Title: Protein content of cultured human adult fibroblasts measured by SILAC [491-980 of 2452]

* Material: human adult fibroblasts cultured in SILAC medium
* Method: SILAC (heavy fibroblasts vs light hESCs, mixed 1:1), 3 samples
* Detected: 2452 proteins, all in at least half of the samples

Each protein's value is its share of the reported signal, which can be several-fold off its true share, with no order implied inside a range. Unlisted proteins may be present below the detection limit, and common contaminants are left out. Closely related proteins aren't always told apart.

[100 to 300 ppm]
gene	accession	protein
AARS1	P49588	Alanine--tRNA ligase, cytoplasmic
ABCE1	P61221	ATP-binding cassette sub-family E member 1
ACAT1	P24752	Acetyl-CoA acetyltransferase, mitochondrial
ACBD3	Q9H3P7	Golgi resident protein GCP60
ACOT9	Q9Y305	Acyl-coenzyme A thioesterase 9, mitochondrial
ACTR1A	P61163	Alpha-centractin
ACTR2	P61160	Actin-related protein 2
ADAR	P55265	Double-stranded RNA-specific adenosine deaminase
ADH5	P11766	Alcohol dehydrogenase class-3
AGPS	O00116	Alkyldihydroxyacetonephosphate synthase, peroxisomal
AIMP1	Q12904	Aminoacyl tRNA synthase complex-interacting multifunctional protein 1
ALDH3A2	P51648	Aldehyde dehydrogenase family 3 member A2
ALYREF	Q86V81	THO complex subunit 4
ARCN1	P48444	Coatomer subunit delta
ARL1	P40616	ADP-ribosylation factor-like protein 1
ARPC2	O15144	Actin-related protein 2/3 complex subunit 2
ATP1B3	P54709	Sodium/potassium-transporting ATPase subunit beta-3
ATP5MG	O75964	ATP synthase F(0) complex subunit g, mitochondrial
ATP5PD	O75947	ATP synthase peripheral stalk subunit d, mitochondrial
ATP5PO	P48047	ATP synthase peripheral stalk subunit OSCP, mitochondrial
ATP6V0C	P27449	V-type proton ATPase 16 kDa proteolipid subunit c
ATP6V1A	P38606	V-type proton ATPase catalytic subunit A
BAG2	O95816	BAG family molecular chaperone regulator 2
BANF1	O75531	Barrier-to-autointegration factor
BTF3	P20290	Transcription factor BTF3
BZW1	Q7L1Q6	eIF5-mimic protein 2
C1QBP	Q07021	Complement component 1 Q subcomponent-binding protein, mitochondrial
CAMK2D	Q13557	Calcium/calmodulin-dependent protein kinase type II subunit delta
CAPZA2	P47755	F-actin-capping protein subunit alpha-2
CBX1	P83916	Chromobox protein homolog 1
CD44	P16070	CD44 antigen
CDC37	Q16543	Hsp90 co-chaperone Cdc37
CHD4	Q14839	Chromodomain-helicase-DNA-binding protein 4
CKAP5	Q14008	Cytoskeleton-associated protein 5
CNN3	Q15417	Calponin-3
COL12A1	Q99715	Collagen alpha-1(XII) chain
COMT	P21964	Catechol O-methyltransferase
COPE	O14579	Coatomer subunit epsilon
COPZ1	P61923	Coatomer subunit zeta-1
COX2	X5C6M5	Cytochrome c oxidase subunit 2
CPT1A	P50416	Carnitine O-palmitoyltransferase 1, liver isoform
CRTAP	O75718	Cartilage-associated protein
CSDE1	O75534	Cold shock domain-containing protein E1
CTNND1	O60716	Catenin delta-1
CTTN	Q14247	Src substrate cortactin
CXADR	P78310	Coxsackievirus and adenovirus receptor
CYCS	P99999	Cytochrome c
DAB2	P98082	Disabled homolog 2
DAZAP1	Q96EP5	DAZ-associated protein 1
DDX6	P26196	Probable ATP-dependent RNA helicase DDX6
DKFZp666P073	Q658T6	Uncharacterized protein DKFZp666P073
DLAT	P10515	Dihydrolipoyllysine-residue acetyltransferase component of pyruvate dehydrogenase complex, mitochondrial
DLD	P09622	Dihydrolipoyl dehydrogenase, mitochondrial
DLST	P36957	Dihydrolipoyllysine-residue succinyltransferase component of 2-oxoglutarate dehydrogenase complex, mitochondrial
DSP	P15924	Desmoplakin
DSTN	P60981	Destrin
ECHS1	P30084	Enoyl-CoA hydratase, mitochondrial
EEA1	Q15075	Early endosome antigen 1
EEF1B2	P24534	Elongation factor 1-beta
EIF3C/EIF3CL	Q99613	Eukaryotic translation initiation factor 3 subunit C
EIF3E	P60228	Eukaryotic translation initiation factor 3 subunit E
EIF3F	O00303	Eukaryotic translation initiation factor 3 subunit F
EIF3I	Q13347	Eukaryotic translation initiation factor 3 subunit I
EIF4A3	P38919	Eukaryotic initiation factor 4A-III
EIF4H	Q15056	Eukaryotic translation initiation factor 4H
EIF5	P55010	Eukaryotic translation initiation factor 5
EIF5B	O60841	Eukaryotic translation initiation factor 5B
ELOVL1	Q9BW60	Very long chain fatty acid elongase 1
EMD	P50402	Emerin
ENAH	Q8N8S7	Protein enabled homolog
ENO2	P09104	Gamma-enolase
EPB41L2	O43491	Band 4.1-like protein 2
ERH	P84090	Enhancer of rudimentary homolog
ERLIN2	O94905	Erlin-2
ERP44	Q9BS26	Endoplasmic reticulum resident protein 44
EWSR1	Q01844	RNA-binding protein EWS
FAM114A1	Q8IWE2	Protein NOXP20
FBL	P22087	rRNA 2'-O-methyltransferase fibrillarin
FBLN2	P98095	Fibulin-2
FKBP3	Q00688	Peptidyl-prolyl cis-trans isomerase FKBP3
FKBP4	Q02790	Peptidyl-prolyl cis-trans isomerase FKBP4
FKBP9	O95302	Peptidyl-prolyl cis-trans isomerase FKBP9
FLII	Q13045	Protein flightless-1 homolog
FSCN1	Q16658	Fascin
FTL	P02792	Ferritin light chain
FUBP3	Q96I24	Far upstream element-binding protein 3
G6PD	P11413	Glucose-6-phosphate 1-dehydrogenase
GALNT2	Q10471	Polypeptide N-acetylgalactosaminyltransferase 2
GARS1	P41250	Glycine--tRNA ligase
GFPT1	Q06210	Glutamine--fructose-6-phosphate aminotransferase [isomerizing] 1
GNAS	P63092	Guanine nucleotide-binding protein G(s) subunit alpha isoforms short
GNB2	P62879	Guanine nucleotide-binding protein G(I)/G(S)/G(T) subunit beta-2
GNG12	Q9UBI6	Guanine nucleotide-binding protein G(I)/G(S)/G(O) subunit gamma-12
GPC1	P35052	Glypican-1
GPD2	P43304	Glycerol-3-phosphate dehydrogenase, mitochondrial
GSN	P06396	Gelsolin
GSTK1	Q9Y2Q3	Glutathione S-transferase kappa 1
HACD3	Q9P035	Very-long-chain (3R)-3-hydroxyacyl-CoA dehydratase 3
HDGF	P51858	Hepatoma-derived growth factor
HEXB	P07686	Beta-hexosaminidase subunit beta
HMOX1	P09601	Heme oxygenase 1
HNRNPH3	P31942	Heterogeneous nuclear ribonucleoprotein H3
HNRNPUL1	Q9BUJ2	Heterogeneous nuclear ribonucleoprotein U-like protein 1
HSD17B10	Q99714	3-hydroxyacyl-CoA dehydrogenase type-2
HSPG2	P98160	Basement membrane-specific heparan sulfate proteoglycan core protein
HSPH1	Q92598	Heat shock protein 105 kDa
IGF2R	P11717	Cation-independent mannose-6-phosphate receptor
IKBIP	Q70UQ0	Inhibitor of nuclear factor kappa-B kinase-interacting protein
ILK	Q13418	Scaffold protein ILK
INF2	Q27J81	Inverted formin-2
ITGA5	P08648	Integrin alpha-5
ITGB5	P18084	Integrin beta-5
KARS1	Q15046	Lysine--tRNA ligase
KHSRP	Q92945	Far upstream element-binding protein 2
KRT7	P08729	Keratin, type II cytoskeletal 7
KRT8	P05787	Keratin, type II cytoskeletal 8
LARS1	Q9P2J5	Leucine--tRNA ligase, cytoplasmic
LCP1	P13796	Plastin-2
LETM1	O95202	Mitochondrial proton/calcium exchanger protein
LONP1	P36776	Lon protease homolog, mitochondrial
LPP	Q93052	Lipoma-preferred partner
MAGOHB	Q96A72	Protein mago nashi homolog 2
MANF	P55145	Mesencephalic astrocyte-derived neurotrophic factor
MAPRE1	Q15691	Microtubule-associated protein RP/EB family member 1
MARS1	P56192	Methionine--tRNA ligase, cytoplasmic
MCM2	P49736	DNA replication licensing factor MCM2
MCM3	P25205	DNA replication licensing factor MCM3
MCM4	P33991	DNA replication licensing factor MCM4
MCM5	P33992	DNA replication licensing factor MCM5
MCM6	Q14566	DNA replication licensing factor MCM6
MCM7	P33993	DNA replication licensing factor MCM7
MFGE8	Q08431	Lactadherin
MLEC	Q14165	Malectin
MTCH2	Q9Y6C9	Mitochondrial carrier homolog 2
MTHFD1	P11586	C-1-tetrahydrofolate synthase, cytoplasmic
MTREX	P42285	Exosome RNA helicase MTR4
NAP1L4	Q99733	Nucleosome assembly protein 1-like 4
NAPA	P54920	Alpha-soluble NSF attachment protein
NASP	P49321	Nuclear autoantigenic sperm protein
NCLN	Q969V3	BOS complex subunit NCLN
NDUFA9	Q16795	NADH dehydrogenase [ubiquinone] 1 alpha subcomplex subunit 9, mitochondrial
NNMT	P40261	Nicotinamide N-methyltransferase
NNT	Q13423	NAD(P) transhydrogenase, mitochondrial
NOP56	O00567	Nucleolar protein 56
NOP58	Q9Y2X3	Nucleolar protein 58
NPEPPS	P55786	Puromycin-sensitive aminopeptidase
NPTN	Q9Y639	Neuroplastin
NQO1	P15559	NAD(P)H dehydrogenase [quinone] 1
NSF	P46459	Vesicle-fusing ATPase
NUDT21	O43809	Cleavage and polyadenylation specificity factor subunit 5
NUMA1	Q14980	Nuclear mitotic apparatus protein 1
NUP155	O75694	Nuclear pore complex protein Nup155
NUTF2	P61970	Nuclear transport factor 2
OSBPL8	Q9BZF1	Oxysterol-binding protein-related protein 8
OSTC	Q9NRP0	Oligosaccharyltransferase complex subunit OSTC
P3H1	Q32P28	Prolyl 3-hydroxylase 1
PABPC4	Q13310	Polyadenylate-binding protein 4
PAICS	P22234	Bifunctional phosphoribosylaminoimidazole carboxylase/phosphoribosylaminoimidazole succinocarboxamide synthetase
PALM2AKAP2	Q9Y2D5	PALM2-AKAP2 fusion protein
PARK7	Q99497	Parkinson disease protein 7
PCYOX1	Q9UHG3	Prenylcysteine oxidase 1
PDHB	P11177	Pyruvate dehydrogenase E1 component subunit beta, mitochondrial
PDLIM5	Q96HC4	PDZ and LIM domain protein 5
PEBP1	P30086	Phosphatidylethanolamine-binding protein 1
PGRMC1	O00264	Membrane-associated progesterone receptor component 1
PHB2	Q99623	Prohibitin-2
PHGDH	O43175	D-3-phosphoglycerate dehydrogenase
PLIN3	O60664	Perilipin-3
PLOD3	O60568	Multifunctional procollagen lysine hydroxylase and glycosyltransferase LH3
PPP1R12A	O14974	Protein phosphatase 1 regulatory subunit 12A
PPP2CA	P67775	Serine/threonine-protein phosphatase 2A catalytic subunit alpha isoform
PSAP	P07602	Prosaposin
PSIP1	O75475	PC4 and SFRS1-interacting protein
PSMA2	P25787	Proteasome subunit alpha type-2
PSMA4	P25789	Proteasome subunit alpha type-4
PSMA5	P28066	Proteasome subunit alpha type-5
PSMA6	P60900	Proteasome subunit alpha type-6
PSMA7	O14818	Proteasome subunit alpha type-7
PSMB3	P49720	Proteasome subunit beta type-3
PSMC3	P17980	26S proteasome regulatory subunit 6A
PSMC4	P43686	26S proteasome regulatory subunit 6B
PSMC5	P62195	26S proteasome regulatory subunit 8
PSMC6	P62333	26S proteasome regulatory subunit 10B
PSMD12	O00232	26S proteasome non-ATPase regulatory subunit 12
PSMD13	Q9UNM6	26S proteasome non-ATPase regulatory subunit 13
PSMD3	O43242	26S proteasome non-ATPase regulatory subunit 3
PSMD4	P55036	26S proteasome non-ATPase regulatory subunit 4
PSMD8	P48556	26S proteasome non-ATPase regulatory subunit 8
PTGES3	Q15185	Prostaglandin E synthase 3
PTK7	Q13308	Inactive tyrosine-protein kinase 7
PUF60	Q9UHX1	Poly(U)-binding-splicing factor PUF60
PYGB	P11216	Glycogen phosphorylase, brain form
RAB18	Q9NP72	Ras-related protein Rab-18
RAB6A	P20340	Ras-related protein Rab-6A
RAI14	Q9P0K7	Ankycorbin
RALA	P11233	Ras-related protein Ral-A
RALY	Q9UKM9	RNA-binding protein Raly
RANBP1	P43487	Ran-specific GTPase-activating protein
RANBP2	P49792	E3 SUMO-protein ligase RanBP2
RANGAP1	P46060	Ran GTPase-activating protein 1
RBBP7	Q16576	Histone-binding protein RBBP7
RCN2	Q14257	Reticulocalbin-2
RCN3	Q96D15	Reticulocalbin-3
RER1	O15258	Protein RER1
RFTN1	Q14699	Raftlin
RHOC	P08134	Rho-related GTP-binding protein RhoC
RNH1	P13489	Ribonuclease inhibitor
RPL13	P26373	Large ribosomal subunit protein eL13
RPL13A/RPL13AP3	P40429	Large ribosomal subunit protein uL13
RPL19	P84098	Large ribosomal subunit protein eL19
RPL22	P35268	Large ribosomal subunit protein eL22
RPL28	P46779	Large ribosomal subunit protein eL28
RPL34	P49207	Large ribosomal subunit protein eL34
RPL35A	P18077	Large ribosomal subunit protein eL33
RPL36	Q9Y3U8	Large ribosomal subunit protein eL36
RPL38	P63173	Large ribosomal subunit protein eL38
RPS15	P62841	Small ribosomal subunit protein uS19
RPS23	P62266	Small ribosomal subunit protein uS12
RPS27	P42677	Small ribosomal subunit protein eS27
RSL1D1	O76021	Ribosomal L1 domain-containing protein 1
RTRAF	Q9Y224	RNA transcription, translation and transport factor protein
RUVBL1	Q9Y265	RuvB-like 1
RUVBL2	Q9Y230	RuvB-like 2
SARS1	P49591	Serine--tRNA ligase, cytoplasmic
SCARB2	Q14108	Lysosome membrane protein 2
SCCPDH	Q8NBX0	Saccharopine dehydrogenase-like oxidoreductase
SCFD1	Q8WVM8	Sec1 family domain-containing protein 1
SEC13	P55735	Protein SEC13 homolog
SEC22B	O75396	Vesicle-trafficking protein SEC22b
SEC24D	O94855	Protein transport protein Sec24D
SEC31A	O94979	Protein transport protein Sec31A
SEC63	Q9UGP8	Translocation protein SEC63 homolog
SET/SETSIP	Q01105	Protein SET
SF3A1	Q15459	Splicing factor 3A subunit 1
SF3A3	Q12874	Splicing factor 3A subunit 3
SF3B2	Q13435	Splicing factor 3B subunit 2
SF3B3	Q15393	Splicing factor 3B subunit 3
SLC1A5	Q15758	Neutral amino acid transporter B(0)
SLC25A1	P53007	Tricarboxylate transport protein, mitochondrial
SLC25A11	Q02978	Mitochondrial 2-oxoglutarate/malate carrier protein
SLC25A24	Q6NUK1	Mitochondrial adenyl nucleotide antiporter SLC25A24
SMARCA5	O60264	SWI/SNF-related matrix-associated actin-dependent regulator of chromatin subfamily A member 5
SNRNP40	Q96DI7	U5 small nuclear ribonucleoprotein 40 kDa protein
SNRNP70	P08621	U1 small nuclear ribonucleoprotein 70 kDa
SNRPA	P09012	U1 small nuclear ribonucleoprotein A
SNRPB/SNRPN	P14678	Small nuclear ribonucleoprotein-associated proteins B and B'
SNX9	Q9Y5X1	Sorting nexin-9
SPCS3	P61009	Signal peptidase complex subunit 3
SRP68	Q9UHB9	Signal recognition particle subunit SRP68
SRP72	O76094	Signal recognition particle subunit SRP72
SRPRA	P08240	Signal recognition particle receptor subunit alpha
SRPRB	Q9Y5M8	Signal recognition particle receptor subunit beta
SRSF1	Q07955	Serine/arginine-rich splicing factor 1
SSB	P05455	Lupus La protein
SSR4	P51571	Translocon-associated protein subunit delta
SSRP1	Q08945	FACT complex subunit SSRP1
STIP1	P31948	Stress-induced-phosphoprotein 1
STT3B	Q8TCJ2	Dolichyl-diphosphooligosaccharide--protein glycosyltransferase subunit STT3B
SUCLA2	Q9P2R7	Succinate--CoA ligase [ADP-forming] subunit beta, mitochondrial
TAF15	Q92804	TATA-binding protein-associated factor 2N
TARDBP	Q13148	TAR DNA-binding protein 43
TARS1	P26639	Threonine--tRNA ligase 1, cytoplasmic
TGFBI	Q15582	Transforming growth factor-beta-induced protein ig-h3
TM9SF2	Q99805	Transmembrane 9 superfamily member 2
TM9SF3	Q9HD45	Transmembrane 9 superfamily member 3
TMED2	Q15363	Transmembrane emp24 domain-containing protein 2
TMEM214	Q6NUQ4	Transmembrane protein 214
TMPO	P42166	Lamina-associated polypeptide 2, isoform alpha
TMX3	Q96JJ7	Protein disulfide-isomerase TMX3
TNS1	Q9HBL0	Tensin-1
TOMM22	Q9NS69	Mitochondrial import receptor subunit TOM22 homolog
TOMM70	O94826	Mitochondrial import receptor subunit TOM70
TOP1	P11387	DNA topoisomerase 1
TOP2B	Q02880	DNA topoisomerase 2-beta
TPT1	P13693	Translationally-controlled tumor protein
TRAM2	Q15035	Translocating chain-associated membrane protein 2
TRAP1	Q12931	Heat shock protein 75 kDa, mitochondrial
TSN	Q15631	Translin
TUBA1C	Q9BQE3	Tubulin alpha-1C chain
TUBB2B	Q9BVA1	Tubulin beta-2B chain
TUBB3	Q13509	Tubulin beta-3 chain
TUBB6	Q9BUF5	Tubulin beta-6 chain
TXN	P10599	Thioredoxin
U2AF1	Q01081	Splicing factor U2AF 35 kDa subunit
UQCRC2	P22695	Cytochrome b-c1 complex subunit 2, mitochondrial
USO1	O60763	General vesicular transport factor p115
USP14	P54578	Ubiquitin carboxyl-terminal hydrolase 14
VAMP3	Q15836	Vesicle-associated membrane protein 3
VAPB	O95292	Vesicle-associated membrane protein-associated protein B/C
VPS35	Q96QK1	Vacuolar protein sorting-associated protein 35
YARS1	P54577	Tyrosine--tRNA ligase, cytoplasmic
ZMPSTE24	O75844	CAAX prenyl protease 1 homolog
ZYX	Q15942	Zyxin

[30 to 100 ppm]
gene_name	protein_id	name
ABCD3	P28288	ATP-binding cassette sub-family D member 3
ABCF1	Q8NE71	ATP-binding cassette sub-family F member 1
ACIN1	Q9UKV3	Apoptotic chromatin condensation inducer in the nucleus
ACSL4	O60488	Long-chain-fatty-acid--CoA ligase 4
ACTL6A	O96019	Actin-like protein 6A
AHCY	P23526	Adenosylhomocysteinase
AIFM1	O95831	Apoptosis-inducing factor 1, mitochondrial
AK2	P54819	Adenylate kinase 2, mitochondrial
AKR1B1	P15121	Aldo-keto reductase family 1 member B1
ALDH9A1	P49189	4-trimethylaminobutyraldehyde dehydrogenase
ANO10	Q9NW15	Anoctamin-10
ANP32B	Q92688	Acidic leucine-rich nuclear phosphoprotein 32 family member B
ANP32E	Q9BTT0	Acidic leucine-rich nuclear phosphoprotein 32 family member E
ANXA11	P50995	Annexin A11
AP1B1	Q10567	AP-1 complex subunit beta-1
AP3D1	O14617	AP-3 complex subunit delta-1
APEX1	P27695	DNA repair nuclease/redox regulator APEX1
API5	Q9BZZ5	Apoptosis inhibitor 5
ARF6	P62330	ADP-ribosylation factor 6
ARHGAP1	Q07960	Rho GTPase-activating protein 1
ARHGEF10	O15013	Rho guanine nucleotide exchange factor 10
ARPC5	O15511	Actin-related protein 2/3 complex subunit 5
ATAD3A	Q9NVI7	ATPase family AAA domain-containing protein 3A
B4DUF1	B4DUF1	1,4-alpha-glucan-branching enzyme
BCLAF1	Q9NYF8	Bcl-2-associated transcription factor 1
BPNT2	Q9NX62	Golgi-resident adenosine 3',5'-bisphosphate 3'-phosphatase
BRIX1	Q8TDN6	Ribosome biogenesis protein BRX1 homolog
BUB3	O43684	Mitotic checkpoint protein BUB3
CAPN1	P07384	Calpain-1 catalytic subunit
CAPN2	P17655	Calpain-2 catalytic subunit
CAPNS1	P04632	Calpain small subunit 1
CBX5	P45973	Chromobox protein homolog 5
CCDC47	Q96A33	PAT complex subunit CCDC47
CD63	P08962	CD63 antigen
CFL2	Q9Y281	Cofilin-2
CLPTM1	O96005	Putative lipid scramblase CLPTM1
CNP	P09543	2',3'-cyclic-nucleotide 3'-phosphodiesterase
CORO1B	Q9BR76	Coronin-1B
COX4I1	P13073	Cytochrome c oxidase subunit 4 isoform 1, mitochondrial
CPNE3	O75131	Copine-3
CRIM1	Q9NZV1	Cysteine-rich motor neuron 1 protein
CTPS1	P17812	CTP synthase 1
CYB5B	O43169	Cytochrome b5 type B
CYFIP1	Q7L576	Cytoplasmic FMR1-interacting protein 1
CYP51A1	Q16850	Lanosterol 14-alpha demethylase
DARS1	P14868	Aspartate--tRNA ligase, cytoplasmic
DCTN2	Q13561	Dynactin subunit 2
DECR1	Q16698	2,4-dienoyl-CoA reductase [(3E)-enoyl-CoA-producing], mitochondrial
DEK	P35659	Protein DEK
DKC1	O60832	H/ACA ribonucleoprotein complex subunit DKC1
DNM2	P50570	Dynamin-2
DPYSL3	Q14195	Dihydropyrimidinase-related protein 3
DRG1	Q9Y295	Developmentally-regulated GTP-binding protein 1
ECH1	Q13011	Delta(3,5)-Delta(2,4)-dienoyl-CoA isomerase, mitochondrial
ECPAS	Q5VYK3	Proteasome adapter and scaffold protein ECM29
EIF2A	Q9BY44	Eukaryotic translation initiation factor 2A
EIF3K	Q9UBQ5	Eukaryotic translation initiation factor 3 subunit K
EIF4G2	P78344	Eukaryotic translation initiation factor 4 gamma 2
EIF6	P56537	Eukaryotic translation initiation factor 6
EMC1	Q8N766	ER membrane protein complex subunit 1
ENG	P17813	Endoglin
ERGIC1	Q969X5	Endoplasmic reticulum-Golgi intermediate compartment protein 1
ERLIN1	O75477	Erlin-1
ESD	P10768	S-formylglutathione hydrolase
ESYT2	A0FGR8	Extended synaptotagmin-2
ETF1	P62495	Eukaryotic peptide chain release factor subunit 1
ETFB	P38117	Electron transfer flavoprotein subunit beta
FAF2	Q96CS3	FAS-associated factor 2
FAP	Q12884	Prolyl endopeptidase FAP
FARSB	Q9NSD9	Phenylalanine--tRNA ligase beta subunit
FAU	P62861	Ubiquitin-like FUBI-ribosomal protein eS30 fusion protein
FKBP11	Q9NYL4	Peptidyl-prolyl cis-trans isomerase FKBP11
FUBP1	Q96AE4	Far upstream element-binding protein 1
GART	P22102	Trifunctional purine biosynthetic protein adenosine-3
GBF1	Q92538	Golgi-specific brefeldin A-resistance guanine nucleotide exchange factor 1
GLB1	P16278	Beta-galactosidase
GMPS	P49915	GMP synthase [glutamine-hydrolyzing]
GNA11	P29992	Guanine nucleotide-binding protein subunit alpha-11
GPX8	Q8TED1	Probable glutathione peroxidase 8
GRHPR	Q9UBQ7	Glyoxylate reductase/hydroxypyruvate reductase
GRSF1	Q12849	G-rich sequence factor 1
H1-10	Q92522	Histone H1.10
H1-3	P16402	Histone H1.3
H3BN98	H3BN98	40S ribosomal protein S15a
HDAC2	Q92769	Histone deacetylase 2
HMGB2	P26583	High mobility group protein B2
HMGB3	O15347	High mobility group protein B3
HSDL2	Q6YN16	Hydroxysteroid dehydrogenase-like protein 2
IDH1	O75874	Isocitrate dehydrogenase [NADP] cytoplasmic
IFITM1	A0A024R210	
IGF2BP1	Q9NZI8	Insulin-like growth factor 2 mRNA-binding protein 1
ISOC2	Q96AB3	Isochorismatase domain-containing protein 2
ITGA6	P23229	Integrin alpha-6
KPNA2	P52292	Importin subunit alpha-1
KPNA3	O00505	Importin subunit alpha-4
KPNA4	O00629	Importin subunit alpha-3
KRT18	P05783	Keratin, type I cytoskeletal 18
LAMC1	P11047	Laminin subunit gamma-1
LARP1	Q6PKG0	La-related protein 1
LASP1	Q14847	LIM and SH3 domain protein 1
MACF1	Q9UPN3	Microtubule-actin cross-linking factor 1, isoforms 1/2/3/4/5
MAP1A	P78559	Microtubule-associated protein 1A
MAPK1	P28482	Mitogen-activated protein kinase 1
MARCKS	P29966	Myristoylated alanine-rich C-kinase substrate
MDH1	P40925	Malate dehydrogenase, cytoplasmic
MESD	Q14696	LRP chaperone MESD
MTDH	Q86UE4	Protein LYRIC
MTHFD1L	Q6UB35	Monofunctional C1-tetrahydrofolate synthase, mitochondrial
MXRA7	P84157	Matrix-remodeling-associated protein 7
MYBBP1A	Q9BQG0	Myb-binding protein 1A
MYL1/MYL3	P05976	Myosin light chain 1/3, skeletal muscle isoform
NCBP1	Q09161	Nuclear cap-binding protein subunit 1
NCKAP1	Q9Y2A7	Nck-associated protein 1
NDUFA10	O95299	NADH dehydrogenase [ubiquinone] 1 alpha subcomplex subunit 10, mitochondrial
NDUFV1	P49821	NADH dehydrogenase [ubiquinone] flavoprotein 1, mitochondrial
NMT1	P30419	Glycylpeptide N-tetradecanoyltransferase 1
NRP1	O14786	Neuropilin-1
NUP205	Q92621	Nuclear pore complex protein Nup205
NUP93	Q8N1F7	Nuclear pore complex protein Nup93
NUP98	P52948	Nuclear pore complex protein Nup98-Nup96
PABPN1/BCL2L2	Q86U42	Polyadenylate-binding protein 2
PAWR	Q96IZ0	PRKC apoptosis WT1 regulator protein
PCK2	Q16822	Phosphoenolpyruvate carboxykinase [GTP], mitochondrial
PFKL	P17858	ATP-dependent 6-phosphofructokinase, liver type
PGD	P52209	6-phosphogluconate dehydrogenase, decarboxylating
PGRMC2	O15173	Membrane-associated progesterone receptor component 2
PLPP3	O14495	Phospholipid phosphatase 3
POR	P16435	NADPH--cytochrome P450 reductase
PPA1	Q15181	Inorganic pyrophosphatase
PPIF	P30405	Peptidyl-prolyl cis-trans isomerase F, mitochondrial
PRDX6	P30041	Peroxiredoxin-6
PRKAR1A	P10644	cAMP-dependent protein kinase type I-alpha regulatory subunit
PRKCA	P17252	Protein kinase C alpha type
PRPS1	P60891	Ribose-phosphate pyrophosphokinase 1
PSAT1	Q9Y617	Phosphoserine aminotransferase
PSMA1	P25786	Proteasome subunit alpha type-1
PSMB1	P20618	Proteasome subunit beta type-1
PSMD14	O00487	26S proteasome non-ATPase regulatory subunit 14
PSPC1	Q8WXF1	Paraspeckle component 1
PTMA	P06454	Prothymosin alpha
PTTG1IP	P53801	Pituitary tumor-transforming gene 1 protein-interacting protein
RAB10	P61026	Ras-related protein Rab-10
RAB21	Q9UL25	Ras-related protein Rab-21
RAB34	Q9BZG1	Ras-related protein Rab-34
RAB3D	O95716	Ras-related protein Rab-3D
RBM3	P98179	RNA-binding protein 3
RBM39	Q14498	RNA-binding protein 39
RCC2	Q9P258	Protein RCC2
RDX	P35241	Radixin
REEP5	Q00765	Receptor expression-enhancing protein 5
RNPS1	Q15287	RNA-binding protein with serine-rich domain 1
RPS21	P63220	Small ribosomal subunit protein eS21
RRAS	P10301	Ras-related protein R-Ras
RSU1	Q15404	Ras suppressor protein 1
SACM1L	Q9NTJ5	Phosphatidylinositol-3-phosphatase SAC1
SCP2	P22307	Sterol carrier protein 2
SEC23A	Q15436	Protein transport protein Sec23A
SERBP1	Q8NC51	SERPINE1 mRNA-binding protein 1
SERPINE1	P05121	Plasminogen activator inhibitor 1
SKIC8	Q9GZS3	Superkiller complex protein 8
SLC38A2	Q96QD8	Sodium-coupled neutral amino acid symporter 2
SMC1A	Q14683	Structural maintenance of chromosomes protein 1A
SNRPB2	P08579	U2 small nuclear ribonucleoprotein B''
SNRPC	P09234	U1 small nuclear ribonucleoprotein C
SNRPD3	P62318	Small nuclear ribonucleoprotein Sm D3
SOD2	P04179	Superoxide dismutase [Mn], mitochondrial
SPCS1	Q9Y6A9	Signal peptidase complex subunit 1
SPTLC1	O15269	Serine palmitoyltransferase 1
SQSTM1	Q13501	Sequestosome-1
SRP14	P37108	Signal recognition particle 14 kDa protein
SRP54	P61011	Signal recognition particle subunit SRP54
SRP9	P49458	Signal recognition particle 9 kDa protein
SRRM1	Q8IYB3	Serine/arginine repetitive matrix protein 1
SRSF6	Q13247	Serine/arginine-rich splicing factor 6
SSR1	P43307	Translocon-associated protein subunit alpha
SUB1	P53999	Activated RNA polymerase II transcriptional coactivator p15
SUCLG1	P53597	Succinate--CoA ligase [ADP/GDP-forming] subunit alpha, mitochondrial
SYNE1	Q8NF91	Nesprin-1
SYNPO2	Q9UMS6	Synaptopodin-2
TFG	Q92734	Protein TFG
THRAP3	Q9Y2W1	Thyroid hormone receptor-associated protein 3
TJP1	Q07157	Tight junction protein 1
TMEM165	Q9HC07	Putative divalent cation/proton antiporter TMEM165
TMOD3	Q9NYL9	Tropomodulin-3
TMX1	Q9H3N1	Thioredoxin-related transmembrane protein 1
TOMM40	O96008	Mitochondrial import receptor subunit TOM40 homolog
TPD52L2	O43399	Tumor protein D54
TPP2	P29144	Tripeptidyl-peptidase 2
TXNDC12	O95881	Thioredoxin domain-containing protein 12
UBAP2L	Q14157	Ubiquitin-associated protein 2-like
UBE2N/UBE2NL	P61088	Ubiquitin-conjugating enzyme E2 N
UCHL1	P09936	Ubiquitin carboxyl-terminal hydrolase isozyme L1
UGP2	Q16851	UTP--glucose-1-phosphate uridylyltransferase
USP5	P45974	Ubiquitin carboxyl-terminal hydrolase 5
VKORC1L1	Q8N0U8	Vitamin K epoxide reductase complex subunit 1-like protein 1
WARS1	P23381	Tryptophan--tRNA ligase, cytoplasmic
XRN2	Q9H0D6	5'-3' exoribonuclease 2